## Aedes aegypti RpS14 (Small ribosomal subunit protein uS11)

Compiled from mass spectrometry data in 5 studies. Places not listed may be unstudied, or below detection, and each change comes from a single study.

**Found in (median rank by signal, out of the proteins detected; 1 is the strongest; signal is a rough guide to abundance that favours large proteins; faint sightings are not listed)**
Aag-2 cells; no. 44 of 1400 (1 study)
Aag-2 cells (Aedes aegypti with Chikungunya virus); no. 42 of 1300 (1 study)
midgut; no. 190 of 2900 (1 study)
testis (Aedes aegypti with Wolbachia pipientis); no. 440 of 2400 (1 study)
embryo (Aedes aegypti with Wolbachia pipientis); no. 480 of 1000 (1 study)
hemolymph; no. 740 of 1100 (1 study)

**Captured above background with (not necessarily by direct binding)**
Loqs-PA-GFP-expressing Aag2 cells infected with dengue virus 2 | anti-GFP (Loqs-GFP) pull-down vs blocked-bead control | 4.1x (n=3)